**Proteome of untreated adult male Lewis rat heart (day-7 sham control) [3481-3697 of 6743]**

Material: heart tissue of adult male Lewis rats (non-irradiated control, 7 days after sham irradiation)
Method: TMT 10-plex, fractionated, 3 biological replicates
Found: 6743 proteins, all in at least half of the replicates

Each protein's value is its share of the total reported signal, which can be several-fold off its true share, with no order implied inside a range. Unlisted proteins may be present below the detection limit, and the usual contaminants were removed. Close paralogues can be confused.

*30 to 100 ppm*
Alpha-ketoglutarate-dependent dioxygenase alkB homolog 3 (Alkbh3); Ankyrin repeat and FYVE domain-containing 1 (Ankfy1); Apolipoprotein L 7a like 1 (Apol7al1); Amyloid-beta precursor protein (App); ADP-ribosylation factor-like protein 3 (Arl3); Ubiquitin-like modifier-activating enzyme ATG7 (Atg7); Lipid droplet-regulating VLDL assembly factor AUP1 (Aup1); BRI3-binding protein (Bri3bp); Calcium-binding and coiled-coil domain-containing protein 1 (Calcoco1); Chromobox 1 (Cbx1); Cbx5 protein (Cbx5); Centromere protein V (Cenpv); C-type lectin domain-containing 16A (Clec16a); CAP-Gly domain-containing linker protein 2 (Clip2); Calponin-3 (Cnn3); CCR4-NOT transcription complex, subunit 3 (Cnot3); Cytochrome P450 4F5 (Cyp4f5); Derlin (Derl1); Diacylglycerol kinase zeta (Dgkz); Dipeptidase 1 (Dpep1); Ethylmalonyl-CoA decarboxylase (Echdc1); Translation initiation factor eIF-2B subunit beta (Eif2b2); Electron transfer flavoprotein regulatory factor 1 (Etfrf1); Small ribosomal subunit protein eS30 (Fau).
Protein fem-1 homolog A (Fem1a); Large ribosomal subunit protein mL64 (Gadd45gip1); Lysophospholipase D GDPD1 (Gdpd1); Glutamine synthetase (Glul); N-acetylglucosamine-6-sulfatase (Gns); GTP-binding protein 6 (putative) (Gtpbp6); Caspase-activated deoxyribonuclease inhibitor short form (ICAD-S); DNA-binding protein SMUBP-2 (Ighmbp2); Type I inositol 3,4-bisphosphate 4-phosphatase (Inpp4a); Type II inositol 3,4-bisphosphate 4-phosphatase (Inpp4b); Putative MAGE-like protein (magel-D); Alpha-mannosidase (Man2b1); Map2k3 protein (Map2k3); Mbd2 protein (Mbd2); Large ribosomal subunit protein uL14m (Mrpl14); Mitochondrial ribosomal protein S33 (Mrps33); Nuclear cap-binding protein subunit 2 (Ncbp2); NDUFA4, mitochondrial complex-associated-like 2 (Ndufa4l2); Merlin (Nf2); Nuclear transcription factor Y subunit gamma (Nfyc); Nucleoside diphosphate kinase A (Nme1); Bis(5'-nucleosyl)-tetraphosphatase [asymmetrical] (Nudt2); Nuclear pore complex protein Nup107 (Nup107); Non-specific serine/threonine protein kinase (Pak4).
Protein PAT1 homolog 1 (Patl1); Proliferating cell nuclear antigen (Pcna); 3-phosphoinositide-dependent protein kinase 1 (Pdpk1); Peroxisomal ATPase PEX6 (Pex6); Peptidase M20 domain-containing 1 (Pm20d1); Protein arginine N-methyltransferase 3 (Prmt3); Serine/threonine-protein kinase PRP4 homolog (Prpf4b); Protein tyrosine phosphatase type IVA 2 (Ptp4a2); Agrin (Q9JK93); Beta cardiac myosin heavy chain (Q9R0H4); RAS guanyl-releasing protein 3 (Rasgrp3); RB-binding protein 4, chromatin-remodeling factor (Rbbp4); Receptor expression-enhancing protein (Reep3); Similar to human chromosome 3 open reading frame 33 (RGD1565059); Required for meiotic nuclear division 1 homolog (Rmnd1); Regulation of nuclear pre-mRNA domain-containing 1B (Rprd1b); Protein S100-A11 (S100a11); Stromal cell derived factor 2 (Predicted), isoform CRA_b (Sdf2); Protein sel-1 homolog 1 (Sel1l); Shroom family member 4 (Shroom4); Small ArfGAP 1 (Smap1); SNW domain-containing 1 (Snw1); STE20/SPS1-related proline-alanine-rich protein kinase (Stk39); Syntaxin-8 (Stx8).
Synapse associated protein 1, isoform CRA_a (Syap1); T-box transcription factor TBX20 (Tbx20); Tudor domain-containing protein 3 (Tdrd3); THO complex subunit 1 (Thoc1); Tripartite motif protein 32 (Trim32); Uridine-cytidine kinase (Uckl1); Unc-51-like autophagy-activating kinase 1 (Ulk1); XK-related protein (Xk).

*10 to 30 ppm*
Progressive ankylosis protein homolog (Ankh); Anthrax toxin receptor 2 (Antxr2); Cdc42 GTPase-activating protein (Predicted) (Arhgap31); Ankyrin repeat and SOCS box-containing 15 (Asb15); Calcium-transporting ATPase (Atp2a3); Phospholipid-transporting ATPase (Atp8a1); UPF0696 protein C11orf68 homolog (Bles03); Lys-63-specific deubiquitinase BRCC36 (Brcc3); BRICK1, SCAR/WAVE actin-nucleating complex subunit (Brk1); Butyrophilin-like 9 (Btnl9); C1q and TNF-related 9 (C1qtnf9); CDC23 (Cell division cycle 23, yeast, homolog), isoform CRA_b (Cdc23); Chromosome alignment maintaining phosphoprotein 1 (Champ1); Charged multivesicular body protein 1A (Chmp1a); Charged multivesicular body protein 3 (Chmp3); C-type lectin domain family 14, member a (Clec14a); CCR4-NOT transcription complex subunit 10 (Cnot10); Contactin-associated protein 1 (Cntnap1); Conserved oligomeric Golgi complex subunit 8 (Cog8); COX17 cytochrome c oxidase copper chaperone (Cox17); Cleavage and polyadenylation specificity factor subunit 7 (Cpsf7); Cleavage stimulation factor subunit 1 (Cstf1); Di-N-acetylchitobiase (Ctbs).
CTR9 homolog, Paf1/RNA polymerase II complex component (Ctr9); Uncharacterized protein (D4A4L6); DENN domain-containing 3 (Dennd3); Disks large-associated protein 4 (Dlgap4); DnaJ homolog subfamily B member 11 (Dnajb11); DnaJ (Hsp40) homolog, subfamily B, member 12 (Dnajb12); Dynamin-binding protein (Dnmbp); Dolichyl-phosphate mannosyltransferase subunit 1, catalytic (Dpm1); Deltex E3 ubiquitin ligase 3L (Dtx3l); Translation initiation factor eIF2B subunit epsilon (Eif2b5); Eukaryotic translation initiation factor 3 subunit K (Eif3k); ELMO domain-containing 2 (Elmod2); Epidermal growth factor receptor kinase substrate 8 (Eps8); Family with sequence similarity 173, member A (Fam173a); RGD1562135 protein (Fam185a); FYVE, RhoGEF and PH domain-containing 5 (Fgd5); FIP1-like 1 (Fip1l1); Formin-binding protein 1-like (Fnbp1l); Fibronectin type III domain containing 3a (Predicted), isoform CRA_a (Fndc3a); FSHD region gene 1 (Frg1); Galactose mutarotase (Galm); Beta-galactosidase (Glb1); Guanine nucleotide-binding protein-like 1 (Gnl1).
Guanine nucleotide-binding protein-like 3 (Gnl3); Golgi SNAP receptor complex member 2 (Gosr2); HEAT repeat-containing protein 1 (Heatr1); Heterogeneous nuclear ribonucleoprotein H3 (2H9) (Predicted), isoform CRA_c (Hnrnph3); Huntingtin-interacting protein K (Hypk); Immunoglobulin superfamily, member 3 (Igsf3); Alpha-internexin (Ina); Interferon regulatory factor 2-binding protein-like (Irf2bpl); Junction mediating and regulatory protein, p53 cofactor (Jmy); ATP-sensitive inward rectifier potassium channel 11 (Kcnj11); Neuroprotective protein 3 (Kdm1a); Kinase D-interacting substrate of 220 kDa (Kidins220); Leucine-rich repeat-containing 14B (Lrrc14b); Large subunit GTPase 1 homolog (Lsg1); LSM7 homolog, U6 small nuclear RNA and mRNA degradation-associated (Lsm7); Leucine-rich single-pass membrane protein 2 (Lsmem2); Listerin E3 ubiquitin protein ligase 1 (Ltn1); LYR motif-containing protein 9 (Lyrm9); Protein LZIC (Lzic); Mitogen-activated protein kinase 8 (Mapk8); Leng4 protein (Mboat7); Methionine aminopeptidase (Metap1d); E3 ubiquitin-protein ligase MIB2 (Mib2).
Mitochondrial ribosomal protein S11 (Mrps11); Mitochondrial ribosomal protein S17 (Mrps17); Mitochondrial ribosomal protein S2 (Mrps2); S-methyl-5'-thioadenosine phosphorylase (Mtap); Metaxin 3 (Mtx3); Nuclear receptor corepressor 1 (Ncor1); NmrA-like family domain-containing protein 1 (Nmral1); Nucleolar protein 3 (Nol3); NPC intracellular cholesterol transporter 1 (Npc1); Netrin 4 (Ntn4); Nucleotide-binding protein-like (Nubpl); Diphosphoinositol polyphosphate phosphohydrolase 1 (Nudt3); Numb (Numb); Nucleoporin 160 (Nup160); Nucleoporin 188 (Nup188); LOC683983 protein (Nup43); Nuclear pore complex protein Nup50 (Nup50); Nuclear pore complex protein Nup88 (Nup88); Prefoldin 5 (Predicted), isoform CRA_a (Pfdn5); Geranylgeranyl transferase type-1 subunit beta (Pggt1b); Phosphatidylinositol 3-kinase catalytic subunit type 3 (Pik3c3); Pleiotropic regulator 1 (Plrg1); Peptidyl-prolyl cis-trans isomerase (Ppil1).
Serine/threonine-protein phosphatase 2A catalytic subunit alpha isoform (Ppp2ca); Serine/threonine-protein phosphatase 2A 55 kDa regulatory subunit B (Ppp2r2d); Peptidylprolyl isomerase domain and WD repeat containing 1 (Predicted) (Ppwd1); Proline-rich coiled-coil 2B (Prrc2b); Proteasome subunit beta type-10 (Psmb10); Proteasome subunit beta type (Psmb9); Polypyrimidine tract-binding protein 3 (Ptbp3); Pumilio RNA-binding family member 1 (Pum1); H-caldesmon (Q99N97); Regulator of chromosome condensation 2 (Rcc2); Receptor expression-enhancing protein (Reep1); RAB2, member RAS oncogene family-like (Rgl2); Ring finger protein 207 (Rnf207); N-terminal kinase-like protein (Scyl1); Signal peptidase complex catalytic subunit SEC11A (Sec11a); Glia-derived nexin (Serpine2); Splicing factor 3A subunit 2 (Sf3a2); Solute carrier family 38 member 10 (Slc38a10); Amino acid transporter heavy chain SLC3A2 (Slc3a2); FUS interacting protein (Serine-arginine rich) 1 (Srsf10); Translocon-associated protein subunit alpha (Ssr1); Serine/threonine kinase 3 (STE20 homolog, yeast) (Stk3); Syntaxin-7 (Stx7).
Small ubiquitin-related modifier 1 (Sumo1); SUZ RNA-binding domain-containing (Szrd1); TatD DNase domain containing 3 (Tatdn3); TBC1 domain family, member 13 (Tbc1d13); TBC1 domain family, member 17 (Tbc1d17); Dimethyladenosine transferase 2, mitochondrial (Tfb2m); Cell cycle control protein (Tmem30a); Tumor protein D52 (Tpd52); RCG58353, isoform CRA_e (Trappc4); Tripartite motif-containing 16 (Trim16); Triple functional domain protein (Trio); Tubulin gamma-1 chain (Tubg1); UBX domain containing 6 (Predicted), isoform CRA_a (Ubxn8); Protein unc-45 homolog A (Unc45a); UPF2, regulator of nonsense mediated mRNA decay (Upf2); Vesicle-associated membrane protein 7 (Vamp7); Vir-like m6A methyltransferase-associated (Virma); Vacuolar ATPase assembly protein VMA12 (Vma12); WW domain binding protein 2, isoform CRA_b (Wbp2); WD repeat and FYVE domain-containing 1 (Wdfy1); WD repeat-containing protein 5 (Wdr5); Zinc finger CCCH type-containing 13 (Zc3h13).